== ard1 N-terminal acetyltransferase A complex catalytic subunit ard1 in Schizosaccharomyces pombe ==

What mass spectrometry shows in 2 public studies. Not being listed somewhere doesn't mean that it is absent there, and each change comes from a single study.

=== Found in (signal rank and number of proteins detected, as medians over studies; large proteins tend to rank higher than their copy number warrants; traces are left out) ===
• cultured cells | #1400 of 3600 (1 study)

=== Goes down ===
• phosphate-free medium for 8 h vs before starvation, in Schizosaccharomyces pombe whole-cell lysates: 1.5×
• phosphate-free medium for 12 h vs before starvation, in Schizosaccharomyces pombe whole-cell lysates: 1.9×
• phosphate-free medium for 24 h vs before starvation, in Schizosaccharomyces pombe whole-cell lysates: 2.5×